## Mus musculus Paf1 (RNA polymerase II-associated factor 1 homolog)

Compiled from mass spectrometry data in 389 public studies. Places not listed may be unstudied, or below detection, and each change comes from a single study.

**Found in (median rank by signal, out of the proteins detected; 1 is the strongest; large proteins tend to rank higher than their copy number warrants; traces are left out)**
* B16-F10 cells | no. 1100 of 7400 (1 study)
* hepatoma cells | no. 1200 of 8600 (1 study)
* LLC cells | no. 1000 of 5500 (1 study)
* B16 cells | no. 1000 of 5600 (1 study)
* neocortex | no. 1000 of 5100 (1 study)
* E0771 cells | no. 1100 of 6000 (1 study)
* MIN6 cells | no. 1400 of 8300 (1 study)
* lymph node T cells | no. 1300 of 7000 (1 study)
* spermatogonia | no. 1300 of 5900 (2 studies, 760 to 1800)
* colon epithelium (Mus musculus with Citrobacter rodentium) | no. 1300 of 6300 (1 study)
* cortical neurons (Mus musculus with West Nile virus) | no. 1300 of 4800 (1 study)
* ML-1 cells | no. 1600 of 7000 (1 study)
* blood myeloid cells | no. 1500 of 6000 (1 study)
* KP-1 cells | no. 1100 of 3600 (1 study)
* MH22a cells | no. 1500 of 6300 (1 study)
* Neuro-2a cells | no. 1600 of 6900 (3 studies, 1400 to 2000)
* activated B cells | no. 1700 of 7800 (2 studies, 1600 to 1900)
* lung adenocarcinoma cells | no. 1500 of 5500 (1 study)
* blood progenitor cells | no. 1800 of 8300 (1 study)
* embryonic stem cells | no. 1400 of 5000 (24 studies, middle half 1200 to 1600)
* gastruloids | no. 1500 of 5000 (1 study)
* anterior presomitic mesoderm | no. 1800 of 7500 (1 study)
* KPK cells | no. 1300 of 3700 (1 study)
* astrocytes | no. 1700 of 6800 (2 studies, 1100 to 2400)
* inhibitory forebrain neurons | no. 1300 of 3800 (1 study)
* spleen B cells | no. 1600 of 5900 (2 studies)
* posterior presomitic mesoderm | no. 1800 of 7400 (1 study)
* mini-oocytes | no. 1700 of 6000 (1 study)
* MutuDC cells | no. 1700 of 6400 (1 study)
* activated CD4+ T cells | no. 1500 of 4600 (2 studies, 940 to 2000)
* somites | no. 1900 of 7500 (1 study)
* muscle satellite cells | no. 1100 of 2700 (1 study)
* mammary tumor cells | no. 1200 of 2700 (1 study)
* embryo head | no. 1900 of 7400 (1 study)
* naive CD4+ T cells | no. 1400 of 3800 (3 studies, 1400 to 1900)
* embryo | no. 1700 of 5700 (1 study)
* CGR8 cells | no. 1800 of 6000 (1 study)
* spermatocytes | no. 1900 of 7000 (1 study)
* activated splenocytes | no. 1600 of 5000 (1 study)
* CD8+ T cells | no. 1900 of 6600 (13 studies, middle half 1600 to 2000)
* naive CD8+ T cells | no. 1600 of 4700 (2 studies, 1300 to 1900)
* head | no. 1800 of 5800 (1 study)
* T cells | no. 1800 of 6100 (3 studies, 1500 to 2300)
* Th2 cells | no. 2000 of 7200 (2 studies, 1400 to 2500)
* preCFU-E bone marrow progenitors | no. 1600 of 4400 (1 study)
* pancreatic epithelial cells | no. 1700 of 5400 (1 study)
* neuroblastoma tumor | no. 2100 of 8200 (2 studies, 1800 to 2400)
* B cells | no. 1900 of 6000 (3 studies, 1200 to 1900)
* muscle stem cells | no. 1900 of 5900 (2 studies, 1800 to 1900)
* blastocyst | no. 1600 of 4400 (3 studies, 1100 to 2100)
* Th17 cells | no. 1700 of 4600 (2 studies, 1300 to 2000)
* microglia | no. 1900 of 6100 (8 studies, middle half 1900 to 2200)
* preMegE bone marrow progenitors | no. 1600 of 4200 (1 study)
* pre-B cells | no. 1400 of 3000 (2 studies, 1200 to 1500)
* IMG microglial cells | no. 2200 of 7700 (2 studies)
* CD4+ T cells | no. 2100 of 7100 (7 studies, 1100 to 2700)
* pancreatic cancer cells | no. 2100 of 7100 (1 study)
* pluripotent stem cells | no. 2100 of 7000 (1 study)
* J774A.1 cells | no. 2000 of 5900 (1 study)
* forebrain excitatory neurons | no. 1700 of 4700 (1 study)
* neural stem cells | no. 1600 of 4000 (3 studies, 1300 to 2300)
* spinal cord macrophages | no. 2400 of 8400 (1 study)
* colon epithelial cells | no. 2200 of 6800 (3 studies, 2000 to 2500)
* fibroblasts | no. 2200 of 6400 (2 studies, 2000 to 2300)
* pancreatic cancer organoids | no. 1900 of 5100 (1 study)
* Pfa1 cells | no. 1700 of 4100 (1 study)
* spinal cord neural stem cells | no. 2000 of 5400 (1 study)
* neural retina | no. 2200 of 6200 (2 studies, 2100 to 2300)
* full-grown oocytes | no. 1800 of 4200 (1 study)
* kidney medullary cells | no. 1800 of 4200 (1 study)
* leukemia stem cells | no. 2200 of 6100 (2 studies)
* spleen T cells | no. 1600 of 3300 (1 study)
* cytotoxic T cells | no. 2300 of 6600 (5 studies, 2000 to 2900)
* natural killer cells | no. 1900 of 4600 (2 studies, 1600 to 2300)
* cerebral microvessels | no. 1400 of 2300 (1 study)
* mIMCD-3 cells | no. 2000 of 5100 (2 studies, 1800 to 2300)
* NSC-34 cells | no. 2300 of 6300 (1 study)
* intestine | no. 2500 of 7600 (3 studies, 2500 to 3700)
* preosteoclasts | no. 2200 of 5600 (1 study)
* primary myoblasts | no. 2100 of 5000 (2 studies, 1600 to 2600)
* podocytes | no. 2200 of 5500 (2 studies, 2000 to 2500)
* embryonic fibroblasts | no. 2400 of 6400 (18 studies, middle half 2200 to 2900)
* hepatocytes | no. 2500 of 6600 (3 studies, 1000 to 2800)
* Ba/F3 cells | no. 2100 of 4900 (3 studies, 1900 to 2400)
* mast cells | no. 2500 of 6600 (1 study)
* intestinal crypts | no. 1900 of 3800 (2 studies, 1500 to 2200)
* marginal zone B cells | no. 2200 of 4900 (1 study)
* splenic marginal zone B cells | no. 2200 of 4900 (1 study)
* intestinal organoids | no. 2300 of 5300 (2 studies, 2000 to 2500)
* iKras PDAC cells | no. 2200 of 5100 (1 study)
* primary neurons | no. 3000 of 9200 (1 study)
* lineage-negative bone marrow cells | no. 2000 of 4000 (1 study)
* macrophages | no. 2300 of 5500 (2 studies, 2300 to 2400)
* forebrain | no. 2800 of 7600 (1 study)
* round spermatids | no. 2500 of 6100 (2 studies, 1900 to 3100)
* BMA3.1A7 cells | no. 2400 of 5500 (1 study)
* bone marrow pro/pre-B cells | no. 2100 of 4200 (1 study)
* immortalized bone marrow-derived macrophages | no. 2400 of 5400 (2 studies, 2300 to 2400)
* C2C12 cells | no. 2500 of 6100 (2 studies, 2200 to 2900)
* glomerular endothelial cells | no. 2100 of 4000 (1 study)
* hematopoietic progenitor cells | no. 2700 of 6600 (1 study)
* AML12 cells | no. 2500 of 5800 (2 studies, 2000 to 3000)
* N9 microglia | no. 2700 of 6300 (1 study)
* BV-2 cells | no. 2600 of 6200 (3 studies, 2500 to 2800)
* CLU177 cells | no. 2100 of 4100 (1 study)
* LM3 cells | no. 2500 of 5800 (1 study)
* Paneth cells | no. 2300 of 4600 (1 study)
* liver endothelial cells | no. 2100 of 4100 (1 study)
* morula | no. 2200 of 4300 (2 studies, 1400 to 3100)
* Paneth cells (Mus musculus with Salmonella enterica) | no. 2300 of 4600 (1 study)
* cardiac outflow tract | no. 2700 of 6200 (1 study)
* brain endothelial cells | no. 2700 of 6400 (2 studies, 2400 to 3000)
* spinal cord stem cell cultures | no. 2400 of 4900 (1 study)
* T-cell blasts | no. 2200 of 4100 (1 study)
* diaphragm | no. 2700 of 6100 (1 study)
* NCU10K cells | no. 2100 of 3600 (1 study)
* spleen | no. 3000 of 7500 (9 studies, middle half 2200 to 3600)
* pancreatic islets | no. 2900 of 7200 (4 studies, 2400 to 3800)
* testis | no. 2900 of 7200 (5 studies, 2200 to 4200)
* GT1-7 cells | no. 2200 of 4200 (1 study)
* striatum | no. 2800 of 6500 (3 studies, 2200 to 4000)
* MEF cells | no. 2500 of 5100 (1 study)
* thymus | no. 3100 of 7900 (2 studies, 3000 to 3300)
* lung tumor | no. 2400 of 4400 (1 study)
* cortical neurons | no. 2700 of 5800 (6 studies, 1300 to 3300)
* bEnd.3 cells | no. 2600 of 5300 (2 studies, 2400 to 2700)
* peritoneal mast cells | no. 2400 of 4700 (1 study)
* peritoneal exudate cells | no. 2500 of 4700 (1 study)
* lung fibroblasts | no. 3000 of 7100 (1 study)
* immortalized macrophages | no. 2600 of 4900 (1 study)
* fetal liver HSPCs | no. 2300 of 3800 (1 study)
* NIH-3T3 cells | no. 2700 of 5300 (6 studies, 1500 to 3100)
* small cell lung cancer cells | no. 2800 of 5700 (1 study)
* induced regulatory T cells | no. 2300 of 3800 (1 study)
* RAW264.7 cells | no. 2600 of 5100 (4 studies, 870 to 3000)
* jejunum | no. 3300 of 7600 (2 studies, 3100 to 3500)
* cancer-associated fibroblasts | no. 2800 of 5500 (1 study)
* cortical thymic epithelial cells | no. 2000 of 2900 (1 study)
* bone marrow neutrophils | no. 2400 of 4100 (2 studies, 1900 to 2900)
* Y1 cells | no. 2200 of 3400 (1 study)
* Hoxb8 progenitor cells | no. 2600 of 4800 (1 study)
* ovary | no. 3200 of 6900 (2 studies, 2700 to 3600)
* embryonic cerebral cortex | no. 2800 of 5300 (1 study)
* retina | no. 2600 of 4800 (7 studies, 1900 to 3700)
* bone marrow-derived macrophages | no. 3100 of 6300 (5 studies, 2700 to 4100)
* peritoneal macrophages | no. 3200 of 6800 (1 study)
* mesangial cells | no. 2300 of 3500 (1 study)
* intestinal epithelial cells | no. 3300 of 7300 (1 study)
* AML cells | no. 2900 of 5600 (1 study)
* hippocampus | no. 3300 of 7100 (4 studies, 2400 to 4000)
* Hoxb8-derived macrophages | no. 2800 of 5100 (2 studies, 2700 to 2900)
* liver sinusoidal endothelial cells | no. 3200 of 6500 (1 study)
* tenocytes | no. 3200 of 6200 (1 study)
* dentate gyrus granule cell layer | no. 2500 of 3700 (1 study)
* nucleus pulposus | no. 2700 of 4300 (1 study)
* visceral adipose tissue | no. 3900 of 8700 (1 study)
* subcutaneous white adipose tissue | no. 3600 of 7100 (2 studies, 3100 to 4000)
* hippocampal neurons | no. 3800 of 8000 (1 study)
* cortical astrocytes | no. 3400 of 6500 (1 study)
* lung neutrophils | no. 2600 of 3800 (1 study)
* femur | no. 3400 of 6200 (1 study)
* cortical cultures | no. 2800 of 4200 (1 study)
* splenic red pulp macrophages | no. 3400 of 6400 (1 study)
* cortical cultures (Mus musculus with Human alphaherpesvirus 1) | no. 2800 of 4100 (1 study)
* bone marrow monocytes | no. 2800 of 4100 (1 study)
* thoracic aorta | no. 3900 of 7900 (1 study)
* glomeruli | no. 4300 of 9700 (1 study)
* midbrain | no. 3100 of 5100 (1 study)
* Hepa 1-6 cells | no. 3400 of 6100 (2 studies, 2700 to 4100)
* liver | no. 3400 of 6000 (36 studies, middle half 2700 to 3800)
* paw skin | no. 3700 of 6900 (2 studies, 3400 to 3900)
* cortical GFP-negative cells | no. 3000 of 4700 (1 study)
* forearm bone | no. 3500 of 6400 (1 study)
* colon | no. 4200 of 8800 (3 studies)
* pelvis | no. 3500 of 6100 (1 study)
* cultured microglia | no. 3800 of 7000 (1 study)
* bone marrow | no. 3900 of 7600 (2 studies, 3900 to 4000)
* brown adipose tissue | no. 3500 of 6000 (3 studies, 2600 to 3700)
* heart left ventricle | no. 3300 of 5100 (1 study)
* large intestine | no. 3900 of 7300 (1 study)
* lung | no. 3700 of 6500 (12 studies, middle half 2800 to 4200)
* skin fibroblasts | no. 3400 of 5400 (1 study)
* subcutaneous adipose tissue | no. 4300 of 8700 (1 study)
* small intestine | no. 3600 of 6000 (2 studies, 2700 to 4500)
* kidney | no. 3700 of 6300 (12 studies, middle half 3200 to 4200)
* kidney tubules | no. 3800 of 6600 (1 study)
* heart | no. 3800 of 6500 (3 studies, 1700 to 4400)
* dorsal root ganglion | no. 4400 of 8800 (2 studies, 3800 to 5000)
* gonadal adipose tissue | no. 3800 of 6400 (1 study)
* cerebellum | no. 3900 of 6700 (4 studies, 1600 to 4200)
* γδT17 cells | no. 3800 of 6100 (1 study)
* small intestine epithelium | no. 3400 of 4900 (1 study)
* aorta | no. 3400 of 4800 (1 study)
* glomerulus | no. 3900 of 6300 (3 studies, 3000 to 4200)
* bone marrow inflammatory monocytes | no. 4000 of 6700 (1 study)
* brain | no. 4300 of 7500 (11 studies, middle half 3200 to 4800)
* cerebral cortex | no. 4100 of 6800 (3 studies, 3600 to 5400)
* stomach | no. 4400 of 7700 (3 studies, 4200 to 4800)
* skeletal muscle | no. 4400 of 7500 (2 studies, 3200 to 5600)
* kidney glomerulus | no. 5000 of 8800 (1 study)
* prefrontal cortex | no. 4200 of 6200 (1 study)
* thalamus | no. 5000 of 8800 (1 study)
* gonadal white adipocytes | no. 4700 of 7600 (1 study)
* pancreas | no. 4700 of 7400 (2 studies, 4100 to 5300)
* adipose tissue | no. 4400 of 6500 (1 study)

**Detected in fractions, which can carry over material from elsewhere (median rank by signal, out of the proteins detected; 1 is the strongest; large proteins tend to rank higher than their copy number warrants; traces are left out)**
* C2C12 cells, nucleus | no. 500 of 5800 (1 study)
* liver, nucleus | no. 370 of 2800 (1 study)
* brain, nucleus | no. 400 of 3100 (1 study)
* brain, pericentric heterochromatin | no. 430 of 2800 (1 study)
* forebrain excitatory neurons, nucleus | no. 400 of 2100 (1 study)
* liver, pericentric heterochromatin | no. 420 of 2100 (1 study)
* embryonic stem cells, nuclear extract | no. 550 of 3200 (2 studies)
* embryonic stem cells, chromatin | no. 600 of 3400 (4 studies, 190 to 810)
* early differentiated embryonic stem cells, chromatin | no. 700 of 4200 (1 study)
* epiblast stem cells, chromatin | no. 690 of 4000 (1 study)
* embryonic stem cells, nucleus | no. 820 of 4200 (3 studies, 640 to 1100)
* iKras PDAC cells, RNA-bound proteins (OOPS interface) | no. 680 of 2600 (1 study)
* retina, membranes | no. 880 of 4200 (1 study)
* embryonic stem cells, cytosol | no. 870 of 3300 (1 study)
* pluripotent stem cells, chromatin | no. 1300 of 5600 (1 study)
* brain microvessels, microvascular fragments | no. 2400 of 9100 (1 study)
* bone marrow, cytoplasm | no. 2300 of 8000 (1 study)

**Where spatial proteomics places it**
* nucleus, including nuclear pore complex | cortical neurons
* nuclear pore complex/nuclear | primary neurons

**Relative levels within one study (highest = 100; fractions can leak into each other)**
* kidney 100, liver 80, brain 48
* blastocyst 100, morula 46, 8-cell embryo 42, 4-cell embryo 32, down to MII oocytes 23
* microglia 100, BV-2 cells 49, cultured microglia 19
* cerebellum 100, cerebral cortex 53, hippocampus 49
* liver 100, small intestine 89, kidney 82, large intestine 59, down to heart 34
* dorsal spinal cord 100, paw skin 35, dorsal root ganglion 25, sciatic nerve 15
* fractions of neural stem cells: nucleus 100, whole 29, cytosol 29
* cerebellum 100, olfactory bulb 74, septum 62, striatum 60, down to hippocampus 47

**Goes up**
* 8 weeks high-fat diet vs 8 weeks regular chow — epididymal visceral white adipose tissue of mice — 3-fold (n=5)
* 4 weeks high-fat diet then 4 weeks chow vs 8 weeks regular chow — epididymal visceral white adipose tissue of mice — 2.5-fold (n=5)
* LPS (6 h) vs untreated, in MARCKS knockout cells — immortalized mouse macrophages with CRISPR MARCKS knockout — 1.7-fold (n=3)
* LPS (24 h) vs untreated, in MARCKS knockout cells — immortalized mouse macrophages with CRISPR MARCKS knockout — 1.7-fold (n=3)
* Foxn1 overexpression vs GFP control, both in hypoxia — cultured mouse keratinocytes co-cultured with dermal fibroblasts — 1.9-fold
* K6W-Ub transgenic vs wild type, at postnatal day 1 — whole lenses of postnatal day 1 C57BL/6J mice — 1.3-fold (n=3)
* osmotic stress (sucrose 450 mosm/L, 24 h) vs control medium, both mock transfected — mouse embryonic fibroblast (MEF) cells — 1.6-fold (n=5)
* APP NL-G-F knock-in vs wild type, 12 months old — CD11b-positive microglia isolated from cerebrum of mice — 1.6-fold (n=3)
* valinomycin vs vehicle — mouse NIH-3T3 fibroblasts — 2.3-fold (n=3)

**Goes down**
* quizartinib (24 h) vs untreated — mouse Ba/F3 cells expressing FLT3-ITD with the insertion in the juxtamembrane domain — 1.5-fold (n=4)
* day 4 neutrophils vs day 0 progenitors, control cells — neutrophils differentiated from mouse Hoxb8 cells for 4 days vs mouse Hoxb8 cell-derived progenitors, before differentiation — 1.9-fold (n=3)
* differentiated (Wnt inhibition, IWP-2) vs crypt-like (Wnt stimulation, CHIR99021) — mini-gut organoids grown in Matrigel from mouse Lgr5+ intestinal stem cells — 1.5-fold (n=3)
* 4 weeks vs 1 week of age — kidney of C57BL/6J mice — 1.6-fold (n=10)
* Cln3Δex7/8 homozygous vs control, at 12 months of age — acutely isolated (CD11b MACS) microglia from mice — 1.5-fold (n=4)
* beta-cell Vps41 knockout vs floxed control — pancreatic islets of female mice — 1.8-fold (n=3)

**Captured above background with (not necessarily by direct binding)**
* MECP2 BioID pull-down vs luciferase BioID control — BioID streptavidin pull-downs from cultured mouse cortical neurons — 2.8-fold (n=3)
* microcystin-LR beads vs empty beads, double knockout cells — microcystin-LR bead pull-downs from mouse embryonic fibroblasts — 3.1-fold (n=3)
* EdU pulse-chase (2 h) vs DMSO control with 2 h chase — streptavidin pull-downs of EdU-labelled DNA-bound proteins from murine polyomavirus-infected C57 mouse embryonic fibroblasts — 4.8-fold (n=5)
* anti-RNAPII pull-down vs IgG control, DMSO-treated cells — immunoprecipitates from mouse DPY30-mAID embryonic stem cells — 3.8-fold (n=3)
* anti-RNAPII pull-down vs IgG control, auxin-treated cells (8 h) — immunoprecipitates from mouse DPY30-mAID embryonic stem cells — 3.7-fold (n=3)
* TRF2 ChIP vs IgG ChIP — ChIP pull-downs of crosslinked chromatin from mouse R1E embryonic stem cells — 5.3-fold (n=4)
* TRF2 ChIP vs IgG ChIP — ChIP pull-downs of crosslinked chromatin from mouse liver — quantified only in TRF2 ChIP (n=4)
* MCM2-TurboID pull-down vs control — streptavidin pull-downs of biotinylated proteins from S-phase synchronized mouse NIH3T3 cells — quantified only in MCM2 (n=2)
* POLE3-TurboID pull-down vs control — streptavidin pull-downs of biotinylated proteins from S-phase synchronized mouse NIH3T3 cells — quantified only in POLE3 (n=2)
* POLE4-TurboID pull-down vs control — streptavidin pull-downs of biotinylated proteins from S-phase synchronized mouse NIH3T3 cells — quantified only in POLE4 (n=2)

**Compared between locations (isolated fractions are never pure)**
* isolated brain endothelial cells vs full brain tissue — Mus musculus — 5.3-fold higher (n=4)
* cerebellum vs frontal cortex — Mus musculus — 1.8-fold higher (n=8)
* dorsal spinal cord vs dorsal root ganglia — Mus musculus — 4.1-fold higher (n=6)
* kidney vs brain — Mus musculus — 2.1-fold higher (n=2)
* liver vs brain — Mus musculus — 1.7-fold higher (n=2)
* lung vs liver, ZT7 — Mus musculus nuclear extract — 2.6-fold lower (n=3)
* nucleus vs whole cell input — mouse neural stem cells — 3.3-fold higher (n=4)
* nucleus vs cytosol — mouse neural stem cells — 3.5-fold higher (n=4)
* podocytes vs endothelial cells — Mus musculus — 1.6-fold lower (n=5)
* outer nuclear layer vs photoreceptor segments, in control mice — Mus musculus — 3.5-fold higher (n=6)
* TIS vs parental cell lysate — Mus musculus T-cell blasts — quantified only in CD8 T cells (n=3)
* exosomes vs parental cell lysate — Mus musculus T-cell blasts — 2-fold lower (n=3)

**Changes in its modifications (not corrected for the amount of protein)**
* S394 phosphorylation (Q8K2T8): JAK2 V617F vs wild-type JAK2, both untreated — mouse Ba/F3 pro-B cells expressing JAK2 — quantified only in V617F untreated (n=4)
* S394 phosphorylation (Q8K2T8): pilocarpine-induced status epilepticus vs mock treatment, both 24 h after, diazepam given to both — hippocampus of adult male C57BL/6N mice — 1.4-fold higher (n=4)
* S394 phosphorylation (Q8K2T8): 32 °C vs 37 °C, both in 350 mOsm/l medium — quiescent primary lung fibroblasts from mice, grown to confluence in culture — 1.6-fold higher (n=2)
* S418 phosphorylation (Q8K2T8): pilocarpine-induced status epilepticus vs mock treatment, both 24 h after, diazepam given to both — hippocampus of adult male C57BL/6N mice — 1.8-fold higher (n=4)
* S456 phosphorylation (Q8K2T8): insulin (100 nM, 10 min) vs no insulin, in MPQ-treated cells — mouse 3T3-L1 adipocytes differentiated in culture — 2.2-fold lower (n=4)
* S456 phosphorylation (Q8K2T8): BVD-523 vs no inhibitor, Erk1 R84S, day 3 — mouse NIH3T3 cell clones stably expressing human Erk1 — 2.1-fold higher (n=3)
* S460 phosphorylation (Q8K2T8): insulin (100 nM, 10 min) vs no insulin, in MPQ-treated cells — mouse 3T3-L1 adipocytes differentiated in culture — 2.2-fold lower (n=4)
* S460 phosphorylation (Q8K2T8): BVD-523 vs no inhibitor, Erk1 R84S, day 3 — mouse NIH3T3 cell clones stably expressing human Erk1 — 2.9-fold higher (n=3)
* S466 phosphorylation (Q8K2T8): day 3 vs day 1 after plating, Erk1 R84H — mouse NIH3T3 cell clones stably expressing human Erk1 — 7.8-fold higher (n=3)
* S466 phosphorylation (Q8K2T8): day 3 vs day 1 after plating, Erk1 R84S — mouse NIH3T3 cell clones stably expressing human Erk1 — 6.4-fold higher (n=3)
* S466 phosphorylation (Q8K2T8): BVD-523 vs no inhibitor, Erk1 R84S, day 3 — mouse NIH3T3 cell clones stably expressing human Erk1 — 2.4-fold higher (n=3)